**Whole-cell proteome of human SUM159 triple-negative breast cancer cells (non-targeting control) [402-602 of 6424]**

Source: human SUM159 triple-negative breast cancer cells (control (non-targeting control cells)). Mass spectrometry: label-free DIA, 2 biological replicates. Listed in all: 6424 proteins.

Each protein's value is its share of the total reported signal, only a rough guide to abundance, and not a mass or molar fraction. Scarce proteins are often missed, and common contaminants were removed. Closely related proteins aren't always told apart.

Proteasome subunit alpha type-2 (PSMA2) [P25787]: 0.041%; Farnesyl pyrophosphate synthase (FDPS) [P14324]: 0.041%; Vinculin (VCL) [P18206]: 0.041%; Exosome RNA helicase MTR4 (MTREX) [P42285]: 0.041%; Alpha-actinin-1 (ACTN1) [P12814]: 0.041%; Small glutamine-rich tetratricopeptide repeat-containing protein alpha (SGTA) [O43765]: 0.041%; Chromodomain-helicase-DNA-binding protein 4 (CHD4) [Q14839]: 0.041%; Histone H2A.Z (H2AZ1/H2AZ2) [P0C0S5]: 0.041%; Guanine nucleotide-binding protein-like 3 (GNL3) [Q9BVP2]: 0.041%; Cleavage and polyadenylation specificity factor subunit 5 (NUDT21) [O43809]: 0.041%; AP-2 complex subunit beta (AP2B1) [P63010]: 0.04%; Cleavage and polyadenylation specificity factor subunit 6 (CPSF6) [Q16630]: 0.04%; Cytoplasmic dynein 1 heavy chain 1 (DYNC1H1) [Q14204]: 0.04%; Thioredoxin-dependent peroxide reductase, mitochondrial (PRDX3) [P30048]: 0.04%; Protein SEC13 homolog (SEC13) [P55735]: 0.04%; Sideroflexin-1 (SFXN1) [Q9H9B4]: 0.04%; Sodium/potassium-transporting ATPase subunit alpha-1 (ATP1A1) [P05023]: 0.04%; Spectrin alpha chain, non-erythrocytic 1 (SPTAN1) [Q13813]: 0.04%; Pinin (PNN) [Q9H307]: 0.04%; Serine/threonine-protein phosphatase 2A 65 kDa regulatory subunit A alpha isoform (PPP2R1A) [P30153]: 0.04%.
Caldesmon (CALD1) [Q05682]: 0.04%; Glucose-6-phosphate 1-dehydrogenase (G6PD) [P11413]: 0.04%; Dolichyl-diphosphooligosaccharide--protein glycosyltransferase 48 kDa subunit (DDOST) [P39656]: 0.039%; Methionine adenosyltransferase 2 subunit beta (MAT2B) [Q9NZL9]: 0.039%; 26S proteasome regulatory subunit 6A (PSMC3) [P17980]: 0.039%; Lupus La protein (SSB) [P05455]: 0.039%; Nuclear autoantigenic sperm protein (NASP) [P49321]: 0.039%; Leucine--tRNA ligase, cytoplasmic (LARS1) [Q9P2J5]: 0.039%; Purine nucleoside phosphorylase (PNP) [P00491]: 0.039%; Signal recognition particle 9 kDa protein (SRP9) [P49458]: 0.039%; Actin-related protein 2/3 complex subunit 2 (ARPC2) [O15144]: 0.039%; Talin-1 (TLN1) [Q9Y490]: 0.039%; Tyrosine--tRNA ligase, cytoplasmic (YARS1) [P54577]: 0.038%; Jupiter microtubule associated homolog 2 (JPT2) [Q9H910]: 0.038%; Endophilin-A2 (SH3GL1) [Q99961]: 0.038%; U5 small nuclear ribonucleoprotein 200 kDa helicase (SNRNP200) [O75643]: 0.038%; Carbonyl reductase [NADPH] 1 (CBR1) [P16152]: 0.038%; Coatomer subunit alpha (COPA) [P53621]: 0.038%; Programmed cell death protein 6 (PDCD6) [O75340]: 0.038%; Calponin-2 (CNN2) [Q99439]: 0.037%.
Stalled ribosome sensor GCN1 (GCN1) [Q92616]: 0.037%; Mitochondrial import receptor subunit TOM34 (TOMM34) [Q15785]: 0.037%; U1 small nuclear ribonucleoprotein C (SNRPC) [P09234]: 0.037%; Proteasome subunit alpha type-6 (PSMA6) [P60900]: 0.037%; Ras-related protein Rab-11A (RAB11A/RAB11B) [P62491]: 0.037%; CD44 antigen (CD44) [P16070]: 0.037%; Ubiquitin-conjugating enzyme E2 N (UBE2N) [P61088]: 0.037%; Phosphoglycerate mutase 1 (PGAM1) [P18669]: 0.037%; Replication protein A 70 kDa DNA-binding subunit (RPA1) [P27694]: 0.037%; 5'-3' exoribonuclease 2 (XRN2) [Q9H0D6]: 0.037%; La-related protein 1 (LARP1) [Q6PKG0]: 0.037%; Leucine-rich PPR motif-containing protein, mitochondrial (LRPPRC) [P42704]: 0.037%; PDZ and LIM domain protein 1 (PDLIM1) [O00151]: 0.036%; Inosine-5'-monophosphate dehydrogenase 2 (IMPDH2) [P12268]: 0.036%; Splicing factor 3A subunit 1 (SF3A1) [Q15459]: 0.036%; Putative RNA-binding protein Luc7-like 2 (LUC7L2) [Q9Y383]: 0.036%; Puromycin-sensitive aminopeptidase (NPEPPS) [P55786]: 0.036%; Aspartate--tRNA ligase, cytoplasmic (DARS1) [P14868]: 0.036%; RNA-binding protein 39 (RBM39) [Q14498]: 0.036%; Serrate RNA effector molecule homolog (SRRT) [Q9BXP5]: 0.036%.
U6 snRNA-associated Sm-like protein LSm6 (LSM6) [P62312]: 0.036%; Transportin-1 (TNPO1) [Q92973]: 0.036%; Aminoacyl tRNA synthase complex-interacting multifunctional protein 2 (AIMP2) [Q13155]: 0.036%; Pirin (PIR) [O00625]: 0.036%; Calpain-1 catalytic subunit (CAPN1) [P07384]: 0.035%; Coatomer subunit gamma-1 (COPG1) [Q9Y678]: 0.035%; Poly(rC)-binding protein 3 (PCBP3) [P57721]: 0.035%; ATP-binding cassette sub-family F member 2 (ABCF2) [Q9UG63]: 0.034%; UTP--glucose-1-phosphate uridylyltransferase (UGP2) [Q16851]: 0.034%; Coatomer subunit beta' (COPB2) [P35606]: 0.034%; Activator of 90 kDa heat shock protein ATPase homolog 1 (AHSA1) [O95433]: 0.034%; Hsp90 co-chaperone Cdc37 (CDC37) [Q16543]: 0.034%; Replication factor C subunit 5 (RFC5) [P40937]: 0.034%; DNA topoisomerase 2-alpha (TOP2A) [P11388]: 0.034%; 26S proteasome non-ATPase regulatory subunit 3 (PSMD3) [O43242]: 0.034%; Hypoxanthine-guanine phosphoribosyltransferase (HPRT1) [P00492]: 0.034%; Ubiquitin carboxyl-terminal hydrolase 7 (USP7) [Q93009]: 0.034%; Eukaryotic translation initiation factor 3 subunit D (EIF3D) [O15371]: 0.034%; Cysteine and histidine-rich domain-containing protein 1 (CHORDC1) [Q9UHD1]: 0.034%; Ras-related protein Rab-7a (RAB7A) [P51149]: 0.033%.
26S proteasome non-ATPase regulatory subunit 12 (PSMD12) [O00232]: 0.033%; WD repeat-containing protein 1 (WDR1) [O75083]: 0.033%; Transcriptional coactivator YAP1 (YAP1) [P46937]: 0.033%; Sorcin (SRI) [P30626]: 0.033%; Transmembrane 9 superfamily member 3 (TM9SF3) [Q9HD45]: 0.033%; Leukotriene A-4 hydrolase (LTA4H) [P09960]: 0.033%; SUMO-conjugating enzyme UBC9 (UBE2I) [P63279]: 0.033%; Histone acetyltransferase type B catalytic subunit (HAT1) [O14929]: 0.033%; Transcription elongation regulator 1 (TCERG1) [O14776]: 0.033%; Importin-5 (IPO5) [O00410]: 0.033%; Cell cycle and apoptosis regulator protein 2 (CCAR2) [Q8N163]: 0.033%; Histone-binding protein RBBP4 (RBBP4) [Q09028]: 0.033%; Double-stranded RNA-specific adenosine deaminase (ADAR) [P55265]: 0.033%; Serine/threonine-protein phosphatase 2A catalytic subunit alpha isoform (PPP2CA) [P67775]: 0.033%; Proteasome subunit beta type-6 (PSMB6) [P28072]: 0.033%; Nuclear pore complex protein Nup93 (NUP93) [Q8N1F7]: 0.033%; Proteasome assembly chaperone 1 (PSMG1) [O95456]: 0.033%; Tumor protein D54 (TPD52L2) [O43399]: 0.033%; Rho GDP-dissociation inhibitor 1 (ARHGDIA) [P52565]: 0.032%; Proteasome subunit alpha type-1 (PSMA1) [P25786]: 0.032%.
Procollagen-lysine,2-oxoglutarate 5-dioxygenase 1 (PLOD1) [Q02809]: 0.032%; Importin subunit alpha-1 (KPNA2) [P52292]: 0.032%; Serpin B5 (SERPINB5) [P36952]: 0.032%; Coatomer subunit delta (ARCN1) [P48444]: 0.032%; Cleavage and polyadenylation specificity factor subunit 7 (CPSF7) [Q8N684]: 0.032%; ADP-ribosylation factor 1 (ARF1) [P84077]: 0.032%; BRCA2 and CDKN1A-interacting protein (BCCIP) [Q9P287]: 0.032%; Glutathione reductase, mitochondrial (GSR) [P00390]: 0.032%; Proteasome subunit beta type-5 (PSMB5) [P28074]: 0.032%; Recombining binding protein suppressor of hairless (RBPJ) [Q06330]: 0.032%; Prefoldin subunit 2 (PFDN2) [Q9UHV9]: 0.032%; Bifunctional glutamate/proline--tRNA ligase (EPRS1) [P07814]: 0.031%; Exosome complex component CSL4 (EXOSC1) [Q9Y3B2]: 0.031%; Tropomyosin alpha-3 chain (TPM3) [P06753]: 0.031%; Plastin-3 (PLS3) [P13797]: 0.031%; Casein kinase II subunit beta (CSNK2B) [P67870]: 0.031%; Alkyldihydroxyacetonephosphate synthase, peroxisomal (AGPS) [O00116]: 0.031%; ATPase GET3 (GET3) [O43681]: 0.031%; Serine/threonine-protein phosphatase PGAM5, mitochondrial (PGAM5) [Q96HS1]: 0.031%; ATP-binding cassette sub-family F member 1 (ABCF1) [Q8NE71]: 0.031%.
Eukaryotic translation elongation factor 1 epsilon-1 (EEF1E1) [O43324]: 0.031%; BAG family molecular chaperone regulator 3 (BAG3) [O95817]: 0.031%; Leucine-rich repeat-containing protein 47 (LRRC47) [Q8N1G4]: 0.031%; General transcription factor II-I (GTF2I) [P78347]: 0.031%; Prostaglandin E synthase 3 (PTGES3) [Q15185]: 0.031%; Eukaryotic translation initiation factor 2 subunit 2 (EIF2S2) [P20042]: 0.031%; Scaffold attachment factor B2 (SAFB2) [Q14151]: 0.031%; Ubiquitin carboxyl-terminal hydrolase 10 (USP10) [Q14694]: 0.03%; DNA-directed RNA polymerases I and III subunit RPAC2 (POLR1D) [P0DPB6]: 0.03%; Fibronectin (FN1) [P02751]: 0.03%; ATP-dependent RNA helicase DDX42 (DDX42) [Q86XP3]: 0.03%; Protein transport protein Sec31A (SEC31A) [O94979]: 0.03%; Splicing factor U2AF 65 kDa subunit (U2AF2) [P26368]: 0.03%; Polypyrimidine tract-binding protein 1 (PTBP1) [P26599]: 0.03%; Coatomer subunit beta (COPB1) [P53618]: 0.03%; Methionine--tRNA ligase, cytoplasmic (MARS1) [P56192]: 0.03%; WD40 repeat-containing protein SMU1 (SMU1) [Q2TAY7]: 0.03%; Myotrophin (MTPN) [P58546]: 0.03%; Vigilin (HDLBP) [Q00341]: 0.03%; Proteasome activator complex subunit 1 (PSME1) [Q06323]: 0.03%.
AP-2 complex subunit alpha-1 (AP2A1) [O95782]: 0.03%; Src substrate cortactin (CTTN) [Q14247]: 0.03%; Peroxisomal multifunctional enzyme type 2 (HSD17B4) [P51659]: 0.03%; Eukaryotic translation initiation factor 3 subunit I (EIF3I) [Q13347]: 0.03%; Protein RRP5 homolog (PDCD11) [Q14690]: 0.03%; Pre-mRNA-processing factor 19 (PRPF19) [Q9UMS4]: 0.03%; Exosome complex component RRP4 (EXOSC2) [Q13868]: 0.029%; Lysine--tRNA ligase (KARS1) [Q15046]: 0.029%; Metastasis-associated protein MTA2 (MTA2) [O94776]: 0.029%; Actin-related protein 2 (ACTR2) [P61160]: 0.029%; Eukaryotic translation initiation factor 4 gamma 1 (EIF4G1) [Q04637]: 0.029%; Ribosomal L1 domain-containing protein 1 (RSL1D1) [O76021]: 0.029%; Dynein light chain roadblock-type 2 (DYNLRB2/DYNLRB1) [Q8TF09]: 0.029%; Probable ATP-dependent RNA helicase DDX46 (DDX46) [Q7L014]: 0.029%; Pre-mRNA-processing-splicing factor 8 (PRPF8) [Q6P2Q9]: 0.028%; Pre-mRNA-processing factor 40 homolog A (PRPF40A) [O75400]: 0.028%; Transducin beta-like protein 3 (TBL3) [Q12788]: 0.028%; Heat shock protein 75 kDa, mitochondrial (TRAP1) [Q12931]: 0.028%; DNA damage-binding protein 1 (DDB1) [Q16531]: 0.028%; EF-hand domain-containing protein D2 (EFHD2) [Q96C19]: 0.028%.
E3 SUMO-protein ligase RanBP2 (RANBP2) [P49792]: 0.028%; Tubulin alpha-4A chain (TUBA4A) [P68366]: 0.028%; Hypoxia up-regulated protein 1 (HYOU1) [Q9Y4L1]: 0.028%; Ras GTPase-activating-like protein IQGAP1 (IQGAP1) [P46940]: 0.028%; Ribonucleoside-diphosphate reductase large subunit (RRM1) [P23921]: 0.028%; Prefoldin subunit 3 (VBP1) [P61758]: 0.028%; Prothymosin alpha (PTMA) [P06454]: 0.027%; Ribosome-binding protein 1 (RRBP1) [Q9P2E9]: 0.027%; Biliverdin reductase A (BLVRA) [P53004]: 0.027%; Rho-related GTP-binding protein RhoC (RHOC) [P08134]: 0.027%; SWI/SNF-related matrix-associated actin-dependent regulator of chromatin subfamily A member 5 (SMARCA5) [O60264]: 0.027%; Splicing factor 3B subunit 6 (SF3B6) [Q9Y3B4]: 0.027%; 14-3-3 protein epsilon (YWHAE) [P62258]: 0.027%; Poly(U)-binding-splicing factor PUF60 (PUF60) [Q9UHX1]: 0.027%; Probable ATP-dependent RNA helicase DDX6 (DDX6) [P26196]: 0.027%; Calpain-2 catalytic subunit (CAPN2) [P17655]: 0.027%; UDP-N-acetylhexosamine pyrophosphorylase (UAP1) [Q16222]: 0.027%; Merlin (NF2) [P35240]: 0.027%; Mini-chromosome maintenance complex-binding protein (MCMBP) [Q9BTE3]: 0.027%; Structural maintenance of chromosomes protein 1A (SMC1A) [Q14683]: 0.027%.
Protein SON (SON) [P18583]: 0.027%; Transmembrane emp24 domain-containing protein 9 (TMED9) [Q9BVK6]: 0.027%; UV excision repair protein RAD23 homolog B (RAD23B) [P54727]: 0.027%; Aldo-keto reductase family 1 member A1 (AKR1A1) [P14550]: 0.027%; Exportin-1 (XPO1) [O14980]: 0.027%; Transmembrane emp24 domain-containing protein 7 (TMED7) [Q9Y3B3]: 0.027%; FMR1-interacting protein NUFIP2 (NUFIP2) [Q7Z417]: 0.027%; Glucosamine-6-phosphate deaminase 1 (GNPDA1) [P46926]: 0.027%; RNA-binding protein with serine-rich domain 1 (RNPS1) [Q15287]: 0.027%; SUMO-activating enzyme subunit 2 (UBA2) [Q9UBT2]: 0.027%; Pseudouridylate synthase 7 homolog (PUS7) [Q96PZ0]: 0.026%; Small COPII coat GTPase SAR1A (SAR1A) [Q9NR31]: 0.026%; Small ribosomal subunit protein uS17 (RPS11) [P62280]: 0.026%; THO complex subunit 2 (THOC2) [Q8NI27]: 0.026%; DNA-directed RNA polymerase I subunit RPA34 (POLR1G) [O15446]: 0.026%; ATP-dependent RNA helicase DDX19A (DDX19A) [Q9NUU7]: 0.026%; Probable ATP-dependent RNA helicase DDX27 (DDX27) [Q96GQ7]: 0.026%; 26S proteasome non-ATPase regulatory subunit 13 (PSMD13) [Q9UNM6]: 0.026%; Non-POU domain-containing octamer-binding protein (NONO) [Q15233]: 0.026%; S-formylglutathione hydrolase (ESD) [P10768]: 0.026%.
Transcription intermediary factor 1-beta (TRIM28) [Q13263]: 0.026%.